Rex2 (Reduced expression 2) in Mus musculus

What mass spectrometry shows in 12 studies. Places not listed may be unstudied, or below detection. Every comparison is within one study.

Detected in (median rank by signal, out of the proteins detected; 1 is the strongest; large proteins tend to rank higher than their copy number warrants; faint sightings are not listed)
* gastruloids — #1500 of 5500 (1 study)
* embryonic stem cells — #2700 of 4600 (5 studies, 1300 to 3800)
* NIH-3T3 cells — #4600 of 6800 (1 study)

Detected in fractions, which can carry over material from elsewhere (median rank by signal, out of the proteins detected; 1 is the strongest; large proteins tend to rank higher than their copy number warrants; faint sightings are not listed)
* embryonic stem cells, nucleus — #780 of 6700 (1 study)
* embryonic stem cells, nuclear extract — #1100 of 3800 (1 study)

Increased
* mouse E14Tg2a embryonic stem cells | CHIR99021 only (PD0325901 withdrawn) for 1 day vs 2iL | 1.6x (n=3)

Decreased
* mouse embryonic stem cells (E14TG2a) differentiated towards epiblast-like cells | 72 h of epiblast-like cell induction vs untreated | 2.4x (n=4)
* mouse E14Tg2a embryonic stem cells | serum/LIF steady state vs 2iL ground state | 2.4x (n=3)
* mouse E14Tg2a embryonic stem cells | 2iL to serum/LIF for 7 days vs 2iL | 1.8x (n=3)
* mouse embryonic stem cell-derived gastruloids | 48 h vs 0 h | 2x (n=3)
* mouse embryonic stem cell-derived gastruloids | 72 h vs 0 h | 2.8x (n=3)
* mouse embryonic stem cell-derived gastruloids | 96 h vs 0 h | 6.3x (n=3)
* mouse embryonic stem cell-derived gastruloids | 120 h vs 0 h | 26x (n=3)

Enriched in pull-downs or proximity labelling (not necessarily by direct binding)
* streptavidin pull-downs after antibody-targeted ProtA-Turbo biotinylation in mouse embryonic stem cells | H3K9me3-targeted ProtA-Turbo vs IgG-targeted control, in Suv39h wild-type cells | 2.6x (n=2)
* streptavidin pull-downs after antibody-targeted ProtA-Turbo biotinylation in mouse embryonic stem cells | H3K9me3-targeted ProtA-Turbo vs IgG-targeted control, in Suv39h1/2 double knockout cells | 2.2x (n=3)
* ChIP pull-downs of crosslinked chromatin from mouse R1E embryonic stem cells | TRF2 ChIP vs IgG ChIP | 4.4x (n=4)
* anti-FLAG pull-downs from nuclear extracts of mouse embryonic stem cells | Flag-SUZ12-L pull-down vs untagged Suz12 knockout | quantified only in SUZ12-L rescue (n=3)
* anti-FLAG pull-downs from nuclear extracts of mouse embryonic stem cells | Flag-SUZ12-S pull-down vs untagged Suz12 knockout | quantified only in SUZ12-S rescue (n=3)